## PC 22:6_22:6

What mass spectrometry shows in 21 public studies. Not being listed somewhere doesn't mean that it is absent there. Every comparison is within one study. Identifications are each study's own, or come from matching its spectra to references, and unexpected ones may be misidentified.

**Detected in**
heart (Mus musculus)	3 studies
liver (Mus musculus)	3 studies
brain (Mus musculus)	2 studies
basal ganglia (Mus musculus)	2 studies
cerebellum (Mus musculus)	2 studies
cerebral cortex (Mus musculus)	2 studies
hippocampus (Mus musculus)	2 studies
hypothalamus (Mus musculus)	2 studies
medulla (Mus musculus)	2 studies
midbrain (Mus musculus)	2 studies
olfactory bulb (Mus musculus)	2 studies
pons (Mus musculus)	2 studies
thalamus (Mus musculus)	2 studies
cultured cells (Trypanosoma brucei brucei)	2 studies
skeletal muscle (Danio rerio)	1 study
whole body (Haemonchus contortus)	1 study
MIA PaCa-2 cells (Homo sapiens)	1 study
brown adipose tissue (Mus musculus)	1 study
eye (Mus musculus)	1 study
kidney (Mus musculus)	1 study
skeletal muscle (Mus musculus)	1 study
retina (Mus musculus)	1 study
lung (Mus musculus)	1 study
lung (Mus musculus with Mycobacterium tuberculosis)	1 study
blood plasma (Mus musculus)	1 study
spinal cord (Mus musculus)	1 study
CD8+ T cells (Mus musculus)	1 study
optic chiasm (Xenopus laevis)	1 study
optic tectum (Xenopus laevis)	1 study

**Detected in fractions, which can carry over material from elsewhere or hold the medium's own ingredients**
heart, mitochondria (Mus musculus)	1 study
skeletal muscle, mitochondria (Mus musculus)	1 study

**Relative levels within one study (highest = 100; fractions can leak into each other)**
Mus musculus: cerebellum 100, medulla 73, pons 62, midbrain 52, down to basal ganglia 19

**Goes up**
pansteatitis vs healthy, in males, in adipose tissue of wild-caught male Mozambique tilapia from Loskop Dam: 3.5× (n=9)
LPS (5 h) vs vehicle, in liver of pregnant mice at gestational day 17: 1.5× (n=7)
12 weeks after Mycobacterium tuberculosis infection vs uninfected, in lung of adult female BALB/c mice: 1.9× (n=5)

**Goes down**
Fads2 knockout vs wild type, in brown adipose tissue of 8-10 week old male C57BL/6J mice: 2.4× (n=3)
Pgd knockout vs Pgd flox/flox control, in activated splenic CD8+ T cells from mice, cultured 24 h with anti-CD3, anti-CD28 and IL-2: 1.7× (n=3)
MMV688776 (0.5 µM, 5 h) vs DMSO, in cultured bloodstream-form Trypanosoma brucei brucei strain 427 cells: 2× (n=3)
MMV688797 (0.5 µM, 5 h) vs DMSO, in cultured bloodstream-form Trypanosoma brucei brucei strain 427 cells: 1.7× (n=4)
MMV688958 (0.5 µM, 5 h) vs DMSO, in cultured bloodstream-form Trypanosoma brucei brucei strain 427 cells: 1.5× (n=4)
MMV689028 (0.5 µM, 5 h) vs DMSO, in cultured bloodstream-form Trypanosoma brucei brucei strain 427 cells: 1.6× (n=4)
R92W-TnT mutant vs control, in hearts of mice: 1.8× (n=8)
Fads2 knockout vs wild type, in skeletal muscle of 8-10 week old male C57BL/6J mice: 2.7× (n=3)

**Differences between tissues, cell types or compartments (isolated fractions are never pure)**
cerebellum vs cerebral cortex, in brain regions of 92-week-old wild-type C57BL/6N mice: 2.6× higher (n=16)
olfactory bulb vs cerebral cortex, in brain regions of 92-week-old wild-type C57BL/6N mice: 1.6× higher (n=15)